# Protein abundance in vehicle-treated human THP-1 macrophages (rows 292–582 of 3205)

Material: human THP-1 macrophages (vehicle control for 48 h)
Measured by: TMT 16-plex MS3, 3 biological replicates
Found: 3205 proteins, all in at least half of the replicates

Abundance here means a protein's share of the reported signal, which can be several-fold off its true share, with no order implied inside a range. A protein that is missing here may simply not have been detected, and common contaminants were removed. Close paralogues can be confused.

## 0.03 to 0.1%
ATP-binding cassette sub-family E member 1 (ABCE1)
3-ketoacyl-CoA thiolase, mitochondrial (ACAA2)
Very long-chain specific acyl-CoA dehydrogenase, mitochondrial (ACADVL)
Aconitate hydratase, mitochondrial (ACO2)
Long-chain-fatty-acid--CoA ligase 4 (ACSL4)
Actin, alpha cardiac muscle 1 (ACTC1)
Alpha-centractin (ACTR1A)
Alcohol dehydrogenase class-3 (ADH5)
Adenosylhomocysteinase (AHCY)
S-adenosylhomocysteine hydrolase-like protein 1 (AHCYL1)
GTP:AMP phosphotransferase AK3, mitochondrial (AK3)
Aldo-keto reductase family 1 member A1 (AKR1A1)
Aldo-keto reductase family 1 member B1 (AKR1B1)
4-trimethylaminobutyraldehyde dehydrogenase (ALDH9A1)
AMP deaminase 3 (AMPD3)
AP-1 complex subunit gamma-1 (AP1G1)
AP-2 complex subunit beta (AP2B1)
AP-3 complex subunit beta-1 (AP3B1)
AP-3 complex subunit delta-1 (AP3D1)
Acylamino-acid-releasing enzyme (APEH)
Rho guanine nucleotide exchange factor 2 (ARHGEF2)
Actin-related protein 2/3 complex subunit 4 (ARPC4)
Actin-related protein 2/3 complex subunit 5 (ARPC5)
Arf-GAP with SH3 domain, ANK repeat and PH domain-containing protein 1 (ASAP1)
Ubiquitin-like modifier-activating enzyme ATG7 (ATG7)
Bifunctional purine biosynthesis protein ATIC (ATIC)
ATP synthase F(1) complex subunit gamma, mitochondrial (ATP5F1C)
ATP synthase peripheral stalk subunit b, mitochondrial (ATP5PB)
ATP synthase peripheral stalk subunit OSCP, mitochondrial (ATP5PO)
V-type proton ATPase subunit B, brain isoform (ATP6V1B2)
V-type proton ATPase subunit H (ATP6V1H)
Brain acid soluble protein 1 (BASP1)
Branched-chain-amino-acid aminotransferase, cytosolic (BCAT1)
Calcium-binding protein 39 (CAB39)
Calcyclin-binding protein (CACYBP)
Calmodulin-3 (CALM3)
Calcium/calmodulin-dependent protein kinase type 1 (CAMK1)
Calcium/calmodulin-dependent protein kinase type II subunit delta (CAMK2D)
Macrophage-capping protein (CAPG)
Calpain-2 catalytic subunit (CAPN2)
F-actin-capping protein subunit alpha-1 (CAPZA1)
Cysteine--tRNA ligase, cytoplasmic (CARS1)
Calpastatin (CAST)
Catalase (CAT)
Chromobox protein homolog 3 (CBX3)
Liver carboxylesterase 1 (CES1)
Chitinase-3-like protein 1 (CHI3L1)
Cytosolic non-specific dipeptidase (CNDP2)
Catechol O-methyltransferase (COMT)
Coronin-1B (CORO1B)
Carnitine O-palmitoyltransferase 2, mitochondrial (CPT2)
Cellular retinoic acid-binding protein 2 (CRABP2)
Cytochrome c (CYCS)
CYFIP-related Rac1 interactor B (CYRIB)
Aspartate--tRNA ligase, cytoplasmic (DARS1)
Drebrin-like protein (DBNL)
Dynactin subunit 2 (DCTN2)
Dolichyl-diphosphooligosaccharide--protein glycosyltransferase 48 kDa subunit (DDOST)
ATP-dependent RNA helicase DDX39A (DDX39A)
ATP-dependent RNA helicase DDX3X (DDX3X)
Protein diaphanous homolog 1 (DIAPH1)
Dihydrolipoyllysine-residue acetyltransferase component of pyruvate dehydrogenase complex, mitochondrial (DLAT)
Dihydrolipoyl dehydrogenase, mitochondrial (DLD)
Dihydrolipoyllysine-residue succinyltransferase component of 2-oxoglutarate dehydrogenase complex, mitochondrial (DLST)
Dynamin-1-like protein (DNM1L)
Dynamin-2 (DNM2)
Dedicator of cytokinesis protein 10 (DOCK10)
Dedicator of cytokinesis protein 8 (DOCK8)
Dipeptidyl peptidase 3 (DPP3)
Enoyl-CoA hydratase, mitochondrial (ECHS1)
Proteasome adapter and scaffold protein ECM29 (ECPAS)
Early endosome antigen 1 (EEA1)
EF-hand domain-containing protein D2 (EFHD2)
Eukaryotic translation initiation factor 2 subunit 1 (EIF2S1)
Eukaryotic translation initiation factor 3 subunit L (EIF3L)
Eukaryotic translation initiation factor 4E (EIF4E)
Eukaryotic translation initiation factor 5 (EIF5)
Eukaryotic translation initiation factor 5B (EIF5B)
Endoplasmic reticulum resident protein 29 (ERP29)
Endoplasmic reticulum resident protein 44 (ERP44)
Extended synaptotagmin-1 (ESYT1)
Eukaryotic peptide chain release factor subunit 1 (ETF1)
Electron transfer flavoprotein subunit alpha, mitochondrial (ETFA)
Fatty acid-binding protein 5 (FABP5)
Phenylalanine--tRNA ligase beta subunit (FARSB)
Filamin-B (FLNB)
RNA-binding protein FUS (FUS)
Neutral alpha-glucosidase AB (GANAB)
Glycine--tRNA ligase (GARS1)
Trifunctional purine biosynthetic protein adenosine-3 (GART)
Glutamate--cysteine ligase catalytic subunit (GCLC)
ATPase GET3 (GET3)
Glutamine--fructose-6-phosphate aminotransferase [isomerizing] 1 (GFPT1)
Glutaredoxin-3 (GLRX3)
Glutaminase kidney isoform, mitochondrial (GLS)
Glucosamine-6-phosphate deaminase 1 (GNPDA1)
Aspartate aminotransferase, mitochondrial (GOT2)
Glutathione peroxidase 1 (GPX1)
Eukaryotic peptide chain release factor GTP-binding subunit ERF3A (GSPT1)
Glutathione S-transferase kappa 1 (GSTK1)
Glutathione S-transferase P (GSTP1)
Histone H1.5 (H1-5)
Histone H2AX (H2AX)
Histone H3.1 (H3C1)
Histidine--tRNA ligase, cytoplasmic (HARS1)
Hematopoietic lineage cell-specific protein (HCLS1)
Vigilin (HDLBP)
Hexokinase-2 (HK2)
Heterogeneous nuclear ribonucleoprotein A1 (HNRNPA1)
Heterogeneous nuclear ribonucleoprotein A/B (HNRNPAB)
Heterogeneous nuclear ribonucleoprotein D0 (HNRNPD)
Heterogeneous nuclear ribonucleoprotein D-like (HNRNPDL)
Heterogeneous nuclear ribonucleoprotein L (HNRNPL)
Heterogeneous nuclear ribonucleoprotein R (HNRNPR)
Hippocalcin-like protein 1 (HPCAL1)
Heat shock 70 kDa protein 1B (HSPA1B)
Heat shock protein beta-1 (HSPB1)
E3 ubiquitin-protein ligase HUWE1 (HUWE1)
Isocitrate dehydrogenase [NADP] cytoplasmic (IDH1)
Scaffold protein ILK (ILK)
MICOS complex subunit MIC60 (IMMT)
Inverted formin-2 (INF2)
Importin-7 (IPO7)
IST1 homolog (IST1)
Integrin alpha-V (ITGAV)
Integrin alpha-X (ITGAX)
Integrin beta-1 (ITGB1)
Lysine--tRNA ligase (KARS1)
Voltage-gated potassium channel subunit beta-2 (KCNAB2)
KH domain-containing, RNA-binding, signal transduction-associated protein 1 (KHDRBS1)
Far upstream element-binding protein 2 (KHSRP)
Kinectin (KTN1)
Kynureninase (KYNU)
Leucine--tRNA ligase, cytoplasmic (LARS1)
Mitochondrial proton/calcium exchanger protein (LETM1)
Leucine-rich repeat-containing protein 59 (LRRC59)
Leucine-rich repeat flightless-interacting protein 1 (LRRFIP1)
Putative RNA-binding protein Luc7-like 2 (LUC7L2)
Core histone macro-H2A.1 (MACROH2A1)
Mitogen-activated protein kinase 1 (MAPK1)
Microtubule-associated protein RP/EB family member 1 (MAPRE1)
NADP-dependent malic enzyme (ME1)
NAD-dependent malic enzyme, mitochondrial (ME2)
Protein LYRIC (MTDH)
Protein MTSS 1 (MTSS1)
Unconventional myosin-IXb (MYO9B)
Nicotinamide phosphoribosyltransferase (NAMPT)
Nucleosome assembly protein 1-like 1 (NAP1L1)
Nicotinate phosphoribosyltransferase (NAPRT)
Nuclear autoantigenic sperm protein (NASP)
Nck-associated protein 1-like (NCKAP1L)
Neurolysin, mitochondrial (NLN)
NAD(P) transhydrogenase, mitochondrial (NNT)
NPC intracellular cholesterol transporter 2 (NPC2)
NAD(P)H dehydrogenase [quinone] 1 (NQO1)
Nuclear migration protein nudC (NUDC)
ADP-sugar pyrophosphatase (NUDT5)
2-oxoglutarate dehydrogenase complex component E1 (OGDH)
Osteoclast-stimulating factor 1 (OSTF1)
Ubiquitin thioesterase OTUB1 (OTUB1)
Proliferation-associated protein 2G4 (PA2G4)
Polyadenylate-binding protein 1 (PABPC1)
Protein kinase C and casein kinase substrate in neurons protein 2 (PACSIN2)
Poly(rC)-binding protein 2 (PCBP2)
Phosphatidylethanolamine-binding protein 1 (PEBP1)
Prefoldin subunit 5 (PFDN5)
Prefoldin subunit 6 (PFDN6)
ATP-dependent 6-phosphofructokinase, liver type (PFKL)
Prohibitin-2 (PHB2)
1-phosphatidylinositol 4,5-bisphosphate phosphodiesterase beta-2 (PLCB2)
Pleckstrin (PLEK)
Inorganic pyrophosphatase (PPA1)
Peptidyl-prolyl cis-trans isomerase D (PPID)
Peptidyl-prolyl cis-trans isomerase E (PPIE)
Peptidyl-prolyl cis-trans isomerase H (PPIH)
Palmitoyl-protein thioesterase 1 (PPT1)
Peroxiredoxin-2 (PRDX2)
Thioredoxin-dependent peroxide reductase, mitochondrial (PRDX3)
Prolyl endopeptidase (PREP)
Protein arginine N-methyltransferase 1 (PRMT1)
Proteasome subunit alpha type-3 (PSMA3)
Proteasome subunit alpha type-4 (PSMA4)
Proteasome subunit alpha type-7 (PSMA7)
26S proteasome regulatory subunit 4 (PSMC1)
26S proteasome regulatory subunit 6A (PSMC3)
26S proteasome regulatory subunit 6B (PSMC4)
26S proteasome regulatory subunit 10B (PSMC6)
26S proteasome non-ATPase regulatory subunit 12 (PSMD12)
26S proteasome non-ATPase regulatory subunit 13 (PSMD13)
26S proteasome non-ATPase regulatory subunit 3 (PSMD3)
Proteasome activator complex subunit 2 (PSME2)
Polypyrimidine tract-binding protein 1 (PTBP1)
Prostaglandin G/H synthase 1 (PTGS1)
Protein-tyrosine kinase 2-beta (PTK2B)
Tyrosine-protein phosphatase non-receptor type 12 (PTPN12)
Paxillin (PXN)
Glutamine--tRNA ligase (QARS1)
Ras-related protein Rab-10 (RAB10)
Ras-related protein Rab-11B (RAB11B)
Ras-related protein Rab-14 (RAB14)
Ras-related protein Rab-2A (RAB2A)
Ras-related protein Rab-5C (RAB5C)
UV excision repair protein RAD23 homolog B (RAD23B)
GTP-binding nuclear protein Ran (RAN)
Ras-related protein Rap-1b (RAP1B)
Rap1 GTPase-GDP dissociation stimulator 1 (RAP1GDS1)
RNA-binding motif protein, X chromosome (RBMX)
Radixin (RDX)
Transforming protein RhoA (RHOA)
Rho-related GTP-binding protein RhoG (RHOG)
Large ribosomal subunit protein uL16 (RPL10)
Large ribosomal subunit protein uL11 (RPL12)
Large ribosomal subunit protein eL18 (RPL18)
Large ribosomal subunit protein eL20 (RPL18A)
Large ribosomal subunit protein uL14 (RPL23)
Large ribosomal subunit protein eL24 (RPL24)
Large ribosomal subunit protein eL30 (RPL30)
Large ribosomal subunit protein eL32 (RPL32)
Large ribosomal subunit protein eL34 (RPL34)
Large ribosomal subunit protein eL38 (RPL38)
Large ribosomal subunit protein eL6 (RPL6)
Large ribosomal subunit protein P2 (RPLP2)
Dolichyl-diphosphooligosaccharide--protein glycosyltransferase subunit 2 (RPN2)
Small ribosomal subunit protein uS17 (RPS11)
Small ribosomal subunit protein eS12 (RPS12)
Small ribosomal subunit protein uS8 (RPS15A)
Small ribosomal subunit protein uS9 (RPS16)
Small ribosomal subunit protein eS17 (RPS17)
Small ribosomal subunit protein eS19 (RPS19)
Small ribosomal subunit protein uS12 (RPS23)
Small ribosomal subunit protein eS25 (RPS25)
Small ribosomal subunit protein uS7 (RPS5)
Small ribosomal subunit protein eS6 (RPS6)
Ribosomal protein S6 kinase alpha-1 (RPS6KA1)
Small ribosomal subunit protein eS8 (RPS8)
Small ribosomal subunit protein uS2 (RPSA)
Ras suppressor protein 1 (RSU1)
RNA transcription, translation and transport factor protein (RTRAF)
RuvB-like 1 (RUVBL1)
Protein S100-A4 (S100A4)
Protein S100-A6 (S100A6)
Scaffold attachment factor B1 (SAFB)
Protein transport protein Sec31A (SEC31A)
SERPINE1 mRNA-binding protein 1 (SERBP1)
Serpin H1 (SERPINH1)
Protein SET (SET)
Splicing factor 3B subunit 2 (SF3B2)
Adapter SH3BGRL (SH3BGRL)
Serine hydroxymethyltransferase, mitochondrial (SHMT2)
Mitochondrial adenyl nucleotide antiporter SLC25A24 (SLC25A24)
Solute carrier family 25 member 3 (SLC25A3)
ADP/ATP translocase 2 (SLC25A5)
Spermine synthase (SMS)
U5 small nuclear ribonucleoprotein 200 kDa helicase (SNRNP200)
Sorting nexin-2 (SNX2)
Sorting nexin-9 (SNX9)
Superoxide dismutase [Mn], mitochondrial (SOD2)
C-Jun-amino-terminal kinase-interacting protein 4 (SPAG9)
Signal recognition particle 14 kDa protein (SRP14)
Signal recognition particle receptor subunit alpha (SRPRA)
Signal recognition particle receptor subunit beta (SRPRB)
Serine/threonine-protein kinase 10 (STK10)
Dolichyl-diphosphooligosaccharide--protein glycosyltransferase subunit STT3A (STT3A)
Tubulin-specific chaperone A (TBCA)
Transmembrane emp24 domain-containing protein 10 (TMED10)
Protein disulfide-isomerase TMX3 (TMX3)
Transportin-1 (TNPO1)
Tensin-3 (TNS3)
Tumor protein D54 (TPD52L2)
Tropomyosin alpha-3 chain (TPM3)
Tripeptidyl-peptidase 2 (TPP2)
Translationally-controlled tumor protein (TPT1)
Transcription intermediary factor 1-beta (TRIM28)
Tubulin alpha-4A chain (TUBA4A)
Tubulin beta-4B chain (TUBB4B)
Twinfilin-2 (TWF2)
Thioredoxin domain-containing protein 12 (TXNDC12)
Thioredoxin reductase 1, cytoplasmic (TXNRD1)
Ubiquitin-like modifier-activating enzyme 6 (UBA6)
Ubiquitin-associated protein 2-like (UBAP2L)
Ubiquitin-conjugating enzyme E2 N (UBE2N)
E3 ubiquitin-protein ligase UBR4 (UBR4)
UDP-glucose 6-dehydrogenase (UGDH)
UDP-glucose:glycoprotein glucosyltransferase 1 (UGGT1)
UTP--glucose-1-phosphate uridylyltransferase (UGP2)
Uridine phosphorylase 1 (UPP1)
Protein VAC14 homolog (VAC14)
Vesicle-associated membrane protein-associated protein A (VAPA)
Vasodilator-stimulated phosphoprotein (VASP)
Non-selective voltage-gated ion channel VDAC3 (VDAC3)
Xaa-Pro aminopeptidase 1 (XPNPEP1)